**Proteome of cultured human bronchial epithelial cells from asthma patients before inhaled budesonide [1-257 of 1799]**

Bronchial epithelial cells were collected by bronchoscopic brushing from adults with asthma, before they started inhaled budesonide, a corticosteroid used to control airway inflammation. The cells were expanded in submerged culture in bronchial epithelial growth medium on collagen-coated plates and lysed without any stimulation.

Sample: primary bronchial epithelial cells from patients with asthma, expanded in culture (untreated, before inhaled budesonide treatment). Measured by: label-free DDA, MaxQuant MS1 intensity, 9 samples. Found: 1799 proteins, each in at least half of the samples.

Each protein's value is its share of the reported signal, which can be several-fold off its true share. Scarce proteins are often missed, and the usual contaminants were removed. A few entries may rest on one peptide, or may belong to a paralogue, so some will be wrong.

Gene name	Protein id	Name	Abundance (%)	Seen in
ACTB	P60709	Actin, cytoplasmic 1	8.4	9/9
GAPDH	P04406	Glyceraldehyde-3-phosphate dehydrogenase	4.3	9/9
PLEC	Q15149	Plectin	2.9	9/9
H2BC14/H2BC13/H2BC15/…	Q99879	Histone H2B type 1-M	2.7	9/9
KRT19	P08727	Keratin, type I cytoskeletal 19	2.2	9/9
ANXA2/ANXA2P2	P07355	Annexin A2	2.2	9/9
EEF1A1/EEF1A1P5	P68104	Elongation factor 1-alpha 1	1.8	9/9
SFN	P31947	14-3-3 protein sigma	1.7	9/9
HSPA8	P11142	Heat shock cognate 71 kDa protein	1.5	9/9
ENO1	P06733	Alpha-enolase	1.4	9/9
S100A6	P06703	Protein S100-A6	1.3	9/9
PKM	P14618	Pyruvate kinase PKM	1.2	9/9
YWHAZ	P63104	14-3-3 protein zeta/delta	1.2	9/9
TMSB10	P63313	Thymosin beta-10	1.1	9/9
ALDOA	P04075	Fructose-bisphosphate aldolase A	0.99	9/9
HSPA5	P11021	Endoplasmic reticulum chaperone BiP	0.98	9/9
FLNB	O75369	Filamin-B	0.92	9/9
LDHA	P00338	L-lactate dehydrogenase A chain	0.91	9/9
MYH9	P35579	Myosin-9	0.9	9/9
MSN	P26038	Moesin	0.9	9/9
HSP90AB1/HSP90AB3P	P08238	Heat shock protein HSP 90-beta	0.87	9/9
PGK1	P00558	Phosphoglycerate kinase 1	0.85	9/9
VIM	P08670	Vimentin	0.84	9/9
LAMC2	Q13753	Laminin subunit gamma-2	0.76	9/9
TUBB	P07437	Tubulin beta chain	0.72	9/9
LAMB3	Q13751	Laminin subunit beta-3	0.71	9/9
EEF2	P13639	Elongation factor 2	0.66	9/9
TAGLN2	P37802	Transgelin-2	0.65	9/9
AHNAK	Q09666	Neuroblast differentiation-associated protein AHNAK	0.64	9/9
H4C1	P62805	Histone H4	0.61	9/9
H2AC14/H2AC12/H2AJ/…	Q99878	Histone H2A type 1-J	0.6	9/9
HSPD1	P10809	60 kDa heat shock protein, mitochondrial	0.59	9/9
LMNA	P02545	Prelamin-A/C	0.58	9/9
TPI1	P60174	Triosephosphate isomerase	0.57	9/9
H3C15/H3-4/H3C1/…	Q71DI3	Histone H3.2	0.55	9/9
NPM1	P06748	Nucleophosmin	0.54	9/9
FLNA	P21333	Filamin-A	0.51	9/9
CFL1	P23528	Cofilin-1	0.51	9/9
TMSB4X	P62328	Thymosin beta-4	0.5	9/9
TKT	P29401	Transketolase	0.47	9/9
TUBA1B/TUBA1A/TUBA1C/…	P68363	Tubulin alpha-1B chain	0.47	9/9
FASN	P49327	Fatty acid synthase	0.44	9/9
HSPB1	P04792	Heat shock protein beta-1	0.44	9/9
ATP5F1A	P25705	ATP synthase F(1) complex subunit alpha, mitochondrial	0.43	9/9
PTMA	P06454	Prothymosin alpha	0.42	9/9
ANXA1	P04083	Annexin A1	0.41	9/9
H1-2	P16403	Histone H1.2	0.4	9/9
NCL	P19338	Nucleolin	0.38	9/9
KRT18	P05783	Keratin, type I cytoskeletal 18	0.34	8/9
SHROOM3	Q8TF72	Protein Shroom3	0.33	9/9
COL1A2	P08123	Collagen alpha-2(I) chain	0.33	8/9
KRT8	P05787	Keratin, type II cytoskeletal 8	0.32	9/9
HSPE1	P61604	10 kDa heat shock protein, mitochondrial	0.32	9/9
EZR	P15311	Ezrin	0.32	9/9
HSP90B1	P14625	Endoplasmin	0.31	9/9
VCP	P55072	Transitional endoplasmic reticulum ATPase	0.31	9/9
ACTN4	O43707	Alpha-actinin-4	0.3	9/9
HNRNPM	P52272	Heterogeneous nuclear ribonucleoprotein M	0.3	9/9
PDIA3	P30101	Protein disulfide-isomerase A3	0.29	9/9
HNRNPA2B1	P22626	Heterogeneous nuclear ribonucleoproteins A2/B1	0.28	9/9
HSP90AA1	P07900	Heat shock protein HSP 90-alpha	0.27	9/9
CAP1	Q01518	Adenylyl cyclase-associated protein 1	0.27	9/9
RPS19	P39019	Small ribosomal subunit protein eS19	0.27	9/9
PRDX1	Q06830	Peroxiredoxin-1	0.27	9/9
CALM3/CALM2/CALM1	P0DP25	Calmodulin-3	0.27	9/9
TPM3	P06753	Tropomyosin alpha-3 chain	0.27	9/9
LAMA3	Q16787	Laminin subunit alpha-3	0.27	9/9
RPS4X	P62701	Small ribosomal subunit protein eS4, X isoform	0.26	9/9
RPL31	P62899	Large ribosomal subunit protein eL31	0.26	9/9
CCT4	P50991	T-complex protein 1 subunit delta	0.26	9/9
SH3BGRL3	Q9H299	SH3 domain-binding glutamic acid-rich-like protein 3	0.26	9/9
PGAM1/PGAM2/PGAM4	P18669	Phosphoglycerate mutase 1	0.25	9/9
P4HB	P07237	Protein disulfide-isomerase	0.25	9/9
S100A11	P31949	Protein S100-A11	0.25	9/9
RPL3	P39023	Large ribosomal subunit protein uL3	0.24	9/9
RPL4	P36578	Large ribosomal subunit protein uL4	0.24	9/9
RRBP1	Q9P2E9	Ribosome-binding protein 1	0.24	9/9
PFN1	P07737	Profilin-1	0.23	9/9
DSP	P15924	Desmoplakin	0.22	9/9
CCT8	P50990	T-complex protein 1 subunit theta	0.22	9/9
COL1A1	P02452	Collagen alpha-1(I) chain	0.21	9/9
MAP4	P27816	Microtubule-associated protein 4	0.21	9/9
SLC25A5	P05141	ADP/ATP translocase 2	0.21	9/9
CKAP4	Q07065	Cytoskeleton-associated protein 4	0.21	9/9
PPIB	P23284	Peptidyl-prolyl cis-trans isomerase B	0.21	9/9
S100A16	Q96FQ6	Protein S100-A16	0.21	9/9
RPL13	P26373	Large ribosomal subunit protein eL13	0.2	9/9
KRT7	P08729	Keratin, type II cytoskeletal 7	0.2	9/9
CCT2	P78371	T-complex protein 1 subunit beta	0.2	9/9
RPL7A	P62424	Large ribosomal subunit protein eL8	0.2	9/9
GPI	P06744	Glucose-6-phosphate isomerase	0.2	9/9
YWHAG	P61981	14-3-3 protein gamma	0.2	9/9
RPS3A	P61247	Small ribosomal subunit protein eS1	0.2	9/9
TBCA	O75347	Tubulin-specific chaperone A	0.19	9/9
MYL6	P60660	Myosin light polypeptide 6	0.19	8/9
HSPA9	P38646	Stress-70 protein, mitochondrial	0.19	9/9
AHNAK2	Q8IVF2	Protein AHNAK2	0.19	9/9
TLN1	Q9Y490	Talin-1	0.19	9/9
EEF1D	P29692	Elongation factor 1-delta	0.18	9/9
TCOF1	Q13428	Treacle protein	0.18	9/9
PPIA	P62937	Peptidyl-prolyl cis-trans isomerase A	0.18	9/9
SERBP1	Q8NC51	SERPINE1 mRNA-binding protein 1	0.18	9/9
PDIA4	P13667	Protein disulfide-isomerase A4	0.17	9/9
LDHB	P07195	L-lactate dehydrogenase B chain	0.17	9/9
RPL7	P18124	Large ribosomal subunit protein uL30	0.17	9/9
MIF	P14174	Macrophage migration inhibitory factor	0.17	9/9
PCBP1	Q15365	Poly(rC)-binding protein 1	0.17	9/9
ACLY	P53396	ATP-citrate synthase	0.16	9/9
RPL8	P62917	Large ribosomal subunit protein uL2	0.16	9/9
CALD1	Q05682	Caldesmon	0.15	9/9
CLIC1	O00299	Chloride intracellular channel protein 1	0.15	9/9
MDH2	P40926	Malate dehydrogenase, mitochondrial	0.15	9/9
RPL12	P30050	Large ribosomal subunit protein uL11	0.15	9/9
ITGB4	P16144	Integrin beta-4	0.14	9/9
ATP5F1B	P06576	ATP synthase F(1) complex subunit beta, mitochondrial	0.14	9/9
RPL6	Q02878	Large ribosomal subunit protein eL6	0.14	9/9
EIF5A2/EIF5A/EIF5AL1	Q9GZV4	Eukaryotic translation initiation factor 5A-2	0.14	8/9
ANXA5	P08758	Annexin A5	0.14	9/9
RPL37	P61927	Large ribosomal subunit protein eL37	0.14	9/9
TXN	P10599	Thioredoxin	0.14	9/9
VCL	P18206	Vinculin	0.13	9/9
CD44	P16070	CD44 antigen	0.13	9/9
PHB2	Q99623	Prohibitin-2	0.13	9/9
GSN	P06396	Gelsolin	0.13	9/9
RPS3	P23396	Small ribosomal subunit protein uS3	0.13	9/9
EIF4A1	P60842	Eukaryotic initiation factor 4A-I	0.13	9/9
NME2/NME1	P22392	Nucleoside diphosphate kinase B	0.13	9/9
H1-4	P10412	Histone H1.4	0.13	9/9
EPPK1	P58107	Epiplakin	0.13	9/9
LGALS7	P47929	Galectin-7	0.13	9/9
CCT5	P48643	T-complex protein 1 subunit epsilon	0.13	9/9
RPL13A/RPL13AP3	P40429	Large ribosomal subunit protein uL13	0.13	9/9
RPSA	P08865	Small ribosomal subunit protein uS2	0.12	9/9
RPL19	P84098	Large ribosomal subunit protein eL19	0.12	9/9
CCT3	P49368	T-complex protein 1 subunit gamma	0.12	9/9
SND1	Q7KZF4	Staphylococcal nuclease domain-containing protein 1	0.12	9/9
TALDO1	P37837	Transaldolase	0.12	9/9
MVP	Q14764	Major vault protein	0.12	9/9
RPS25	P62851	Small ribosomal subunit protein eS25	0.12	9/9
RAN	P62826	GTP-binding nuclear protein Ran	0.12	9/9
RPS11	P62280	Small ribosomal subunit protein uS17	0.12	9/9
HNRNPK	P61978	Heterogeneous nuclear ribonucleoprotein K	0.11	9/9
UBA1	P22314	Ubiquitin-like modifier-activating enzyme 1	0.11	9/9
EEF1G	P26641	Elongation factor 1-gamma	0.11	9/9
RPL11	P62913	Large ribosomal subunit protein uL5	0.11	9/9
C2CD2L	O14523	Phospholipid transfer protein C2CD2L	0.11	8/9
FSCN1	Q16658	Fascin	0.11	9/9
IQGAP1	P46940	Ras GTPase-activating-like protein IQGAP1	0.11	9/9
CAPG	P40121	Macrophage-capping protein	0.11	9/9
COL17A1	Q9UMD9	Collagen alpha-1(XVII) chain	0.11	9/9
HNRNPU	Q00839	Heterogeneous nuclear ribonucleoprotein U	0.11	9/9
ATP2A2	P16615	Sarcoplasmic/endoplasmic reticulum calcium ATPase 2	0.11	9/9
PTBP1	P26599	Polypyrimidine tract-binding protein 1	0.11	9/9
RPS14	P62263	Small ribosomal subunit protein uS11	0.11	9/9
GSTP1	P09211	Glutathione S-transferase P	0.11	9/9
HSPA1A/HSPA1B	P0DMV8	Heat shock 70 kDa protein 1A	0.1	9/9
NUCB1	Q02818	Nucleobindin-1	0.1	9/9
HNRNPC	P07910	Heterogeneous nuclear ribonucleoproteins C1/C2	0.1	9/9
RPL18	Q07020	Large ribosomal subunit protein eL18	0.1	9/9
TUBB4B/TUBB4A	P68371	Tubulin beta-4B chain	0.1	9/9
ATAD3B	Q5T9A4	ATPase family AAA domain-containing protein 3B	0.1	9/9
CCT7	Q99832	T-complex protein 1 subunit eta	0.099	9/9
HNRNPA1	P09651	Heterogeneous nuclear ribonucleoprotein A1	0.099	9/9
PDLIM1	O00151	PDZ and LIM domain protein 1	0.098	9/9
PHB1	P35232	Prohibitin 1	0.097	9/9
YWHAB	P31946	14-3-3 protein beta/alpha	0.097	9/9
HMGA1	P17096	High mobility group protein HMG-I/HMG-Y	0.096	9/9
RPL26L1/RPL26	Q9UNX3	Ribosomal protein uL24-like	0.096	9/9
RPL29	P47914	Large ribosomal subunit protein eL29	0.096	9/9
KPNB1	Q14974	Importin subunit beta-1	0.096	9/9
S100A2	P29034	Protein S100-A2	0.093	9/9
RPS18	P62269	Small ribosomal subunit protein uS13	0.091	9/9
IMUP	Q9GZP8	Immortalization up-regulated protein	0.091	9/9
STOM	P27105	Stomatin	0.091	9/9
RPL24	P83731	Large ribosomal subunit protein eL24	0.09	9/9
TTLL11	Q8NHH1	Tubulin polyglutamylase TTLL11	0.09	9/9
PABPC1	P11940	Polyadenylate-binding protein 1	0.09	9/9
RPL30	P62888	Large ribosomal subunit protein eL30	0.089	9/9
SEPTIN9	Q9UHD8	Septin-9	0.087	9/9
YWHAQ	P27348	14-3-3 protein theta	0.087	9/9
PLS3	P13797	Plastin-3	0.085	9/9
RPS2	P15880	Small ribosomal subunit protein uS5	0.085	9/9
CAST	P20810	Calpastatin	0.084	9/9
GOT2	P00505	Aspartate aminotransferase, mitochondrial	0.084	9/9
LAD1	O00515	Ladinin-1	0.083	9/9
MYOF	Q9NZM1	Myoferlin	0.08	9/9
HSPA6	P17066	Heat shock 70 kDa protein 6	0.08	9/9
RPL23A	P62750	Large ribosomal subunit protein uL23	0.08	9/9
LRRC59	Q96AG4	Leucine-rich repeat-containing protein 59	0.079	9/9
DYNC1H1	Q14204	Cytoplasmic dynein 1 heavy chain 1	0.078	9/9
RPL10A	P62906	Large ribosomal subunit protein uL1	0.077	9/9
RPL35	P42766	Large ribosomal subunit protein uL29	0.077	9/9
YWHAE	P62258	14-3-3 protein epsilon	0.076	9/9
H1-5	P16401	Histone H1.5	0.076	9/9
RPS7	P62081	Small ribosomal subunit protein eS7	0.076	9/9
SFPQ	P23246	Splicing factor, proline- and glutamine-rich	0.074	9/9
RPS16	P62249	Small ribosomal subunit protein uS9	0.073	9/9
RPL15	P61313	Large ribosomal subunit protein eL15	0.073	8/9
SPTBN1	Q01082	Spectrin beta chain, non-erythrocytic 1	0.072	9/9
RPS8	P62241	Small ribosomal subunit protein eS8	0.072	9/9
EIF4G1	Q04637	Eukaryotic translation initiation factor 4 gamma 1	0.072	9/9
VDAC1	P21796	Non-selective voltage-gated ion channel VDAC1	0.071	9/9
CAPZB	P47756	F-actin-capping protein subunit beta	0.071	9/9
AHCY	P23526	Adenosylhomocysteinase	0.071	9/9
RPS13	P62277	Small ribosomal subunit protein uS15	0.07	9/9
RPS27A/UBA52/UBB/…	P62979	Ubiquitin-ribosomal protein eS31 fusion protein	0.07	9/9
RPL18A	Q02543	Large ribosomal subunit protein eL20	0.069	9/9
RPS15A	P62244	Small ribosomal subunit protein uS8	0.066	9/9
RPS5	P46782	Small ribosomal subunit protein uS7	0.065	9/9
DDX3X	O00571	ATP-dependent RNA helicase DDX3X	0.065	9/9
LIMA1	Q9UHB6	LIM domain and actin-binding protein 1	0.065	9/9
RPS9	P46781	Small ribosomal subunit protein uS4	0.064	9/9
EIF4H	Q15056	Eukaryotic translation initiation factor 4H	0.064	9/9
TUBA4A	P68366	Tubulin alpha-4A chain	0.063	9/9
GARS1	P41250	Glycine--tRNA ligase	0.063	9/9
SPTAN1	Q13813	Spectrin alpha chain, non-erythrocytic 1	0.063	9/9
RPL28	P46779	Large ribosomal subunit protein eL28	0.062	9/9
RPS28	P62857	Small ribosomal subunit protein eS28	0.061	9/9
HSPA4	P34932	Heat shock 70 kDa protein 4	0.061	9/9
CLTB	P09497	Clathrin light chain B	0.06	9/9
BZW1	Q7L1Q6	eIF5-mimic protein 2	0.06	9/9
WDR1	O75083	WD repeat-containing protein 1	0.06	9/9
CAV1	Q03135	Caveolin-1	0.06	9/9
SQOR	Q9Y6N5	Sulfide:quinone oxidoreductase, mitochondrial	0.059	9/9
TCP1	P17987	T-complex protein 1 subunit alpha	0.059	9/9
PA2G4	Q9UQ80	Proliferation-associated protein 2G4	0.059	9/9
PFKP	Q01813	ATP-dependent 6-phosphofructokinase, platelet type	0.059	9/9
SEPTIN7	Q16181	Septin-7	0.059	9/9
RPL22	P35268	Large ribosomal subunit protein eL22	0.059	9/9
PLIN3	O60664	Perilipin-3	0.058	9/9
PARK7	Q99497	Parkinson disease protein 7	0.058	9/9
BCAP31	P51572	B-cell receptor-associated protein 31	0.058	9/9
ANXA3	P12429	Annexin A3	0.058	9/9
EIF4B	P23588	Eukaryotic translation initiation factor 4B	0.058	9/9
FGFBP1	Q14512	Fibroblast growth factor-binding protein 1	0.058	9/9
RAB1A	P62820	Ras-related protein Rab-1A	0.056	9/9
CCT6A	P40227	T-complex protein 1 subunit zeta	0.056	9/9
RPS20	P60866	Small ribosomal subunit protein uS10	0.055	9/9
FABP5	Q01469	Fatty acid-binding protein 5	0.055	9/9
GNG5	P63218	Guanine nucleotide-binding protein G(I)/G(S)/G(O) subunit gamma-5	0.054	9/9
GDI2	P50395	Rab GDP dissociation inhibitor beta	0.054	9/9
TPM4	P67936	Tropomyosin alpha-4 chain	0.054	8/9
ITGA6	P23229	Integrin alpha-6	0.053	9/9
RPL34	P49207	Large ribosomal subunit protein eL34	0.052	9/9
SYNCRIP	O60506	Heterogeneous nuclear ribonucleoprotein Q	0.052	9/9
CS	O75390	Citrate synthase, mitochondrial	0.052	9/9
TXNDC17	Q9BRA2	Thioredoxin domain-containing protein 17	0.051	9/9
TUFM	P49411	Elongation factor Tu, mitochondrial	0.05	9/9
H1-0	P07305	Histone H1.0	0.05	9/9
HDLBP	Q00341	Vigilin	0.05	9/9
ITGB1	P05556	Integrin beta-1	0.05	9/9
KIF5B	P33176	Kinesin-1 heavy chain	0.05	9/9
GNG12	Q9UBI6	Guanine nucleotide-binding protein G(I)/G(S)/G(O) subunit gamma-12	0.05	9/9
PAICS	P22234	Bifunctional phosphoribosylaminoimidazole carboxylase/phosphoribosylaminoimidazole succinocarboxamide synthetase	0.05	9/9
ZYX	Q15942	Zyxin	0.05	9/9
TUBB6	Q9BUF5	Tubulin beta-6 chain	0.05	8/9
SOD1	P00441	Superoxide dismutase [Cu-Zn]	0.049	9/9

Keratins 19 and 18, 14-3-3 sigma (SFN) and the laminin-332 chains LAMB3 and LAMC2 rank high, as expected for basal-like airway epithelial cells grown in submerged culture. Vimentin is also prominent, which is common in proliferating epithelial cultures.